**MXI22.1 – AT5g50310/MXI22_1, Arabidopsis thaliana**

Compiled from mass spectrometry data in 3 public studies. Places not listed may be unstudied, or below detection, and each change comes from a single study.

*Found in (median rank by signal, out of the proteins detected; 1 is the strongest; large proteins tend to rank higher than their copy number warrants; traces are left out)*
- seedling; #4300 of 6800 (1 study)

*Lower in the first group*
- Cvi-0 vs Col-0, imbibed seeds, monosomal fraction, in seeds of Arabidopsis thaliana accession Cvi-0 vs seeds of Arabidopsis thaliana accession Col-0: 2.8-fold (n=3)

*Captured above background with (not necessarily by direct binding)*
- CASP1-TurboID vs cytosolic TurboID, in streptavidin pull-downs from roots of Arabidopsis thaliana seedlings fed biotin: 10-fold (n=3)